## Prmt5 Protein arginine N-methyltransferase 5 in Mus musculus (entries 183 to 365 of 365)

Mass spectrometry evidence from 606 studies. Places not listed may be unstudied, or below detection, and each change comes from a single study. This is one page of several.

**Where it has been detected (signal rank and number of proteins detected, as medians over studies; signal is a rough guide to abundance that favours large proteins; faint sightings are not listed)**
- astrocytes — no. 2400 of 6800 (2 studies, 870 to 3800)
- cerebral cortex — no. 2000 of 5000 (13 studies, middle half 1600 to 2300)
- corpus callosum — no. 2100 of 5100 (2 studies, 1600 to 2500)
- calvaria — no. 2000 of 4600 (1 study)
- RIL-175 cells — no. 1300 of 1900 (1 study)
- heart — no. 2000 of 4800 (17 studies, middle half 1800 to 2500)
- lung — no. 2300 of 6500 (12 studies, middle half 2000 to 2800)
- nucleus accumbens — no. 2100 of 5400 (1 study)
- activated T cells — no. 1400 of 2300 (1 study)
- kidney tubules — no. 2300 of 6100 (2 studies, 2000 to 2600)
- olfactory bulb — no. 1800 of 3600 (3 studies, 780 to 1900)
- glomeruli — no. 2900 of 9700 (1 study)
- pancreatic islets — no. 2500 of 7200 (4 studies, 2000 to 2700)
- pericytes — no. 2100 of 5000 (1 study)
- forearm bone — no. 2400 of 6400 (1 study)
- spinal cord — no. 1700 of 3300 (3 studies, 1400 to 2300)
- cortex — no. 2200 of 5400 (2 studies, 2000 to 2500)
- diaphragm — no. 2400 of 6100 (1 study)
- visceral adipose tissue — no. 2500 of 6300 (2 studies, 2100 to 2900)
- forebrain excitatory neurons — no. 2100 of 4700 (1 study)
- intestine — no. 2400 of 6000 (4 studies, 1100 to 3000)
- Hepa 1-6 cells — no. 2400 of 6100 (2 studies, 2200 to 2700)
- blood plasma — no. 1500 of 2400 (1 study)
- subcutaneous adipose tissue — no. 2500 of 6200 (2 studies, 2100 to 2900)
- late 2-cell embryo — no. 2300 of 5200 (2 studies, 2100 to 2500)
- lung neutrophils — no. 2000 of 4000 (2 studies)
- kidney — no. 2400 of 5800 (19 studies, middle half 2000 to 2800)
- thoracic aorta — no. 2800 of 7900 (1 study)
- gastrocnemius muscle — no. 1900 of 3800 (4 studies, 1600 to 2400)
- naive CD4+ T cells — no. 2000 of 3800 (2 studies, 1800 to 2200)
- heart left ventricle — no. 2100 of 4200 (3 studies, 1500 to 2900)
- Y1 cells — no. 1900 of 3400 (1 study)
- late 1-cell embryo — no. 2400 of 5200 (2 studies)
- osteoclasts — no. 1900 of 3400 (1 study)
- cortical thymic epithelial cells — no. 1800 of 2900 (1 study)
- macrophages — no. 2500 of 5500 (2 studies, 2100 to 2800)
- bone marrow neutrophils — no. 2100 of 4000 (3 studies, 2100 to 2300)
- colon — no. 2100 of 3900 (9 studies, middle half 1500 to 2200)
- pelvis — no. 2600 of 6100 (1 study)
- primary hepatocytes — no. 2400 of 4900 (2 studies, 2300 to 2500)
- adipose tissue — no. 2700 of 6500 (1 study)
- Paneth cells — no. 2300 of 4600 (1 study)
- kidney medullary cells — no. 2200 of 4200 (1 study)
- mast cells — no. 2800 of 6600 (1 study)
- back skin — no. 2000 of 3600 (1 study)
- kidney glomerulus — no. 3200 of 8800 (1 study)
- ventral tegmental area — no. 2000 of 3200 (1 study)
- epididymal white adipose tissue — no. 2500 of 5500 (4 studies, 1900 to 3300)
- left ventricle — no. 2400 of 4900 (3 studies, 2300 to 2700)
- dentate gyrus — no. 2100 of 3800 (2 studies, 1600 to 2600)
- 3T3-L1 adipocytes — no. 1900 of 3000 (1 study)
- GT1-7 cells — no. 2100 of 3700 (1 study)
- bone marrow monocytes — no. 2200 of 4100 (1 study)
- glomerulus — no. 2700 of 6100 (3 studies, 1700 to 3700)
- Hoxb8-derived neutrophils — no. 2200 of 3900 (1 study)
- brown adipose tissue — no. 2600 of 5300 (6 studies, 1900 to 3000)
- dentate gyrus granule cell layer — no. 2100 of 3700 (1 study)
- Paneth cells (Mus musculus with Salmonella enterica) — no. 2400 of 4600 (1 study)
- microglia — no. 2600 of 5500 (6 studies, 1100 to 4200)
- liver sinusoidal endothelial cells — no. 2800 of 6500 (1 study)
- peritoneal macrophages — no. 2900 of 6800 (1 study)
- hippocampal CA pyramidal cell layer — no. 2200 of 3800 (1 study)
- femur — no. 2800 of 6200 (1 study)
- MII oocytes — no. 2600 of 5200 (2 studies, 2400 to 2800)
- liver — no. 2700 of 5700 (48 studies, middle half 2200 to 3100)
- cecum — no. 2300 of 4200 (1 study)
- gonadal white adipocytes — no. 3100 of 7600 (1 study)
- Hoxb8-derived macrophages — no. 2600 of 5100 (2 studies, 2500 to 2700)
- muscle — no. 2100 of 3500 (2 studies, 1900 to 2400)
- full-grown oocytes — no. 2100 of 3400 (1 study)
- pancreatic cancer organoids — no. 2700 of 5100 (1 study)
- alveolar macrophages — no. 2500 of 4000 (1 study)
- intestinal epithelial cells — no. 3400 of 7300 (1 study)
- right ventricle — no. 2800 of 4900 (3 studies, 2400 to 3200)
- circle of Willis — no. 2600 of 4000 (1 study)
- submandibular gland — no. 2600 of 3900 (1 study)
- sublingual gland — no. 2600 of 3900 (1 study)
- blood myeloid cells — no. 3200 of 6000 (1 study)
- brain endothelial cells — no. 3300 of 6400 (2 studies, 2800 to 3800)
- left atrium — no. 3300 of 5500 (1 study)
- MIN6 cells — no. 4000 of 8300 (1 study)
- right atrium — no. 3400 of 5500 (2 studies, 3100 to 3600)
- peritoneal mast cells — no. 3100 of 4700 (1 study)
- splenic red pulp macrophages — no. 3600 of 6400 (1 study)
- colon epithelium (Mus musculus with Citrobacter rodentium) — no. 3700 of 6300 (1 study)
- hepatoma cells — no. 6000 of 8600 (1 study)

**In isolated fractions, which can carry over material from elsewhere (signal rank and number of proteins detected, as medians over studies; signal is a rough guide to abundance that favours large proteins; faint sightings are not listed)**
- cortical neurons, membranes — no. 180 of 1900 (1 study)
- mesothelial cells, cytosol — no. 320 of 4200 (1 study)
- neocortex, 80S ribosomes — no. 290 of 2200 (1 study)
- MC38 cells, culture medium — no. 300 of 1800 (1 study)
- C2C12 cells, cytoplasm — no. 600 of 6900 (1 study)
- embryonic stem cells, cytosol — no. 450 of 3300 (1 study)
- bone marrow, cytoplasm — no. 800 of 7300 (1 study)
- small intestinal epithelial cells, cytosol — no. 660 of 4900 (1 study)
- embryonic stem cells, nucleus — no. 640 of 4200 (1 study)
- stem cells, chromatin — no. 670 of 4300 (1 study)
- SCLC cells, extracellular vesicles — no. 560 of 2300 (1 study)
- neocortex, polysomes — no. 550 of 2000 (1 study)
- cortical neuron neurites, neurites — no. 880 of 4500 (1 study)
- bone marrow neutrophils, neutrophil extracellular traps (Mus musculus with SFTS virus) — no. 850 of 4200 (1 study)
- hippocampus, cytosol — no. 1200 of 7800 (1 study)
- T-cell blasts, exosomes — no. 820 of 3500 (1 study)
- T-cell blasts, T-cell immunological synaptosomes — no. 820 of 3300 (1 study)
- gastrocnemius muscle, soluble fraction — no. 960 of 4300 (1 study)
- pancreatic cancer cells, culture medium — no. 780 of 2800 (1 study)
- cortical neuron soma, soma — no. 1200 of 5800 (1 study)
- hepatic stellate cells, cytosol — no. 910 of 3100 (1 study)
- cerebral cortex, cytosol — no. 1500 of 8200 (1 study)
- retina, membranes — no. 1100 of 4200 (1 study)
- C2C12 cells, nucleus — no. 1300 of 5800 (1 study)
- MH-S cells, extracellular vesicles — no. 1200 of 4300 (1 study)
- bone marrow neutrophils, neutrophil extracellular traps — no. 1300 of 4600 (1 study)
- gonadal white adipocytes, culture medium — no. 1600 of 6900 (1 study)
- cerebral cortex, synaptoneurosomes — no. 1800 of 8600 (1 study)
- hippocampus, synaptosomes — no. 2300 of 8100 (1 study)
- cerebral cortex, synaptosomes — no. 2400 of 8100 (1 study)

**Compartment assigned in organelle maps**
- cytoplasm — liver

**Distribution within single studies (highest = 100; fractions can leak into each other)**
- thymus 100, spleen 41
- blastocyst 100, morula 90, 8-cell embryo 62, 4-cell embryo 42, down to MII oocytes 21
- BV-2 cells 100, cultured microglia 33, microglia 15
- small intestine 100, brain 79, skeletal muscle 79, heart 71, down to liver 28
- dorsal spinal cord 100, dorsal root ganglion 54, paw skin 52, sciatic nerve 44
- fractions of neural stem cells: cytosol 100, whole 47, nucleus 9
- fractions of 4T1 cells: large extracellular vesicles 100, 2800 g pellet 91, blebbisomes 51, small extracellular vesicles 50, down to motile vesicles 15

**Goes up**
- primary B cells from mouse lymph nodes, activated in culture; LPS + IL-4 stimulation vs naive: 4.1× (n=3)
- primary B cells from mouse lymph nodes; activated vs naive: 2× (n=3)
- CD19+ B cells sorted from lymph nodes of adult C57BL/6 mice; LPS and IL-4 (24 h) vs naive: 3× (n=3)
- B cells purified from lymph nodes of adult C57BL/6 mice; anti-CD40 + IL-4 (40 h) vs naive: 1.9× (n=3)
- B cells purified from lymph nodes of adult C57BL/6 mice; anti-IgM (40 h) vs naive: 3.2× (n=3)
- B cells purified from lymph nodes of adult C57BL/6 mice; anti-IgM + anti-CD40 (40 h) vs naive: 3.5× (n=3)
- B cells purified from lymph nodes of adult C57BL/6 mice; anti-IgM + anti-CD40 + IL-4 (40 h) vs naive: 2.7× (n=3)
- B cells purified from lymph nodes of adult C57BL/6 mice; anti-IgM + IL-4 (40 h) vs naive: 2.2× (n=3)
- CD8+ T cells from wild-type mice; CD3/CD28 stimulation for 48 h vs not stimulated, Foxk1 knockout: 1.7× (n=4)
- mouse embryonic stem cells (E14TG2a) differentiated towards epiblast-like cells; 48 h of epiblast-like cell induction vs untreated: 1.6× (n=4)
- heart tissue of mice; heterozygous Chchd10 mutant knock-in vs wild type: 1.4× (n=4)
- cytoplasmic fraction of livers from 3-month-old C57BL/6 mice; hepatocyte-specific Atg7 knockout vs control: 3×
- cytoplasmic fraction of livers from 3-month-old C57BL/6 mice; hepatocyte Atg7 knockout with p62 S351A vs control: 2.3×
- cytoplasmic fraction of livers from 3-month-old C57BL/6 mice; hepatocyte Atg7 knockout with p62 T352A vs control: 1.6×
- oocyte-like cells (mini-oocytes) induced in culture from mouse embryonic stem cells vs fully grown oocytes collected from ovaries of mice; 4F mini-oocytes (day 21) vs in vivo fully grown oocytes: 6.9× (n=3)
- oocyte-like cells (mini-oocytes) induced in culture from mouse embryonic stem cells vs fully grown oocytes collected from ovaries of mice; 8F mini-oocytes (day 21) vs in vivo fully grown oocytes: 6.4× (n=3)
- naive CD4+ T cells purified from spleens of mice; 24 h activation with anti-CD3/CD28 vs resting, young mice: 2.4× (n=3)
- mouse NIH/3T3 fibroblasts; cycloheximide vs control: 1.7× (n=4)
- primary hepatocytes isolated from liver of adult male C57BL/6NTac mice and 2D-cultured vs liver of adult male C57BL/6NTac mice; 24 h 2D culture of primary hepatocytes vs whole liver: quantified only in Cultured 24 h (n=8)

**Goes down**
- splenic follicular B cells from mice, sorted and activated in culture with anti-IgM and IL-4 for 24 h; Myc knockout vs control: 1.7× (n=3)
- brain of C57BL/6J mice; 4 weeks vs 1 week of age: 1.6× (n=9)
- mouse C3H10T1/2 cells; Acly shRNA knockdown vs control: 1.6× (n=3)
- EpCAM+ colonic epithelial cells sorted from distal colon of C57BL/6 mice; C. rodentium-attached vs non-attached cells, wild-type infection at 6 dpi: 1.4× (n=3)
- EpCAM+ colonic epithelial cells sorted from distal colon of C57BL/6 mice; C. rodentium-attached vs non-attached cells, CRM12 infection at 6 dpi: 1.4× (n=3)
- mouse embryonic fibroblasts and early iPSC colonies during reprogramming with Yamanaka factors; CYLD-deficient vs wild-type, day 3 of reprogramming: 1.7× (n=3)
- mouse embryonic fibroblasts and early iPSC colonies during reprogramming with Yamanaka factors; CYLD-deficient vs wild-type, day 4 of reprogramming: 1.8× (n=3)
- neutrophils differentiated from mouse Hoxb8 cells for 4 days vs mouse Hoxb8 cell-derived progenitors, before differentiation; day 4 neutrophils vs day 0 progenitors, control cells: 3.5× (n=3)
- cytoplasmic fraction of livers from 3-month-old C57BL/6 mice; p62 T352A knock-in vs p62 wild type, both with hepatocyte Atg7 knockout: 1.9×
- mouse MH22a hepatoma cells; tirapazamine-resistant subline (kept in 5 µM tirapazamine) vs parental line: 1.3× (n=3)
- oocytes isolated from mouse ovaries; postnatal day 5 vs day 2: 1.7× (n=6)
- oocytes isolated from mouse ovaries; postnatal day 10 vs day 5: 1.6× (n=6)
- primary myoblasts isolated from mouse gastrocnemius muscle and expanded in culture; ERK inhibitor (24 h) vs DMSO: 1.7× (n=3)

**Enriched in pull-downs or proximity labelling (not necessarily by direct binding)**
- biotin-poly-dG (15-mer) pull-downs from brain lysate of 16-week-old C57BL/6J mice vs biotin-poly-dA (15-mer) pull-downs from brain lysate of 16-week-old C57BL/6J mice; poly-dG pull-down vs poly-dA pull-down: 23× (n=2)
- affinity pull-downs from cultured mouse cells; FUS pull-down vs control pull-down: 12× (n=4)
- anti-FLAG immunoprecipitates from mouse embryonic stem cells; tagged Ago2 pull-down vs untagged control: 5.2× (n=3)
- streptavidin pull-downs from nuclear extracts of mouse embryonic stem cells; biotin-MBD2a pull-down vs control pull-down: quantified only in MBD2a bait (n=3)
- nucleic acid affinity pull-downs from lysates of mouse RAW 264.7 macrophages; 5' cap ssRNA vs 5' hydroxyl ssRNA: 66× (n=4)
- nucleic acid affinity pull-downs from lysates of mouse RAW 264.7 macrophages; 5' cap0 ssRNA vs 5' hydroxyl ssRNA: 120× (n=4)
- nucleic acid affinity pull-downs from lysates of mouse RAW 264.7 macrophages; 5' cap1 ssRNA vs 5' hydroxyl ssRNA: 100× (n=4)
- nucleic acid affinity pull-downs from lysates of mouse RAW 264.7 macrophages; 5' cap0 dsRNA vs 5' hydroxyl dsRNA: quantified only in dsRNA-CAP0 (n=4)
- Cplx4 peptide affinity purifications from detergent extracts of adult mouse retina; wild-type Cplx4 peptide pull-down vs SNARE-binding-deficient mutant Cplx4 peptide pull-down: 2× (n=6, technical repeats)
- pull-downs with biotinylated peptides from sciatic nerve axoplasm of mice; R3 peptide pull-down vs A3 control peptide pull-down: quantified only in R3 peptide (n=3)
- anti-PP1γ immunoprecipitation from testis of adult C57BL/6 mice; PP1γ antibody pull-down vs IgG control: 9.6× (n=3)

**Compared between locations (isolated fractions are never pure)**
- extracellular vesicles from mouse 4T1 breast cancer cells; MoVes vs small EVs: 2.7× lower (n=3)
- extracellular vesicles from mouse 4T1 breast cancer cells; MoVes vs large EVs: 7× lower (n=3)
- Mus musculus; brain capillary fraction vs whole brain lysate: 3.2× lower (n=4)
- Mus musculus; isolated brain endothelial cells vs full brain tissue: 3.1× lower (n=4)
- Mus musculus; dorsal spinal cord vs dorsal root ganglia: 1.9× higher (n=6)
- Mus musculus; kidney vs brain: 1.7× lower (n=2)
- Mus musculus; kidney vs brain: 1.5× lower (n=2)
- Mus musculus nuclear extract; kidney vs liver, ZT10: 2× higher (n=3)
- Mus musculus; liver vs brain: 1.5× lower (n=2)
- Mus musculus nuclear extract; lung vs liver, ZT7: 1.6× higher (n=3)
- mouse neural stem cells; nucleus vs whole cell input: 5.3× lower (n=4)
- mouse neural stem cells; nucleus vs cytosol: 11× lower (n=4)
- Mus musculus; podocytes vs endothelial cells: 2.7× higher (n=5)
- Mus musculus; outer nuclear layer vs photoreceptor segments, in control mice: 1.9× lower (n=6)
- Mus musculus T-cell blasts; TIS vs parental cell lysate: 1.7× lower (n=3)
- Mus musculus; thymus vs spleen: 1.8× higher (n=3)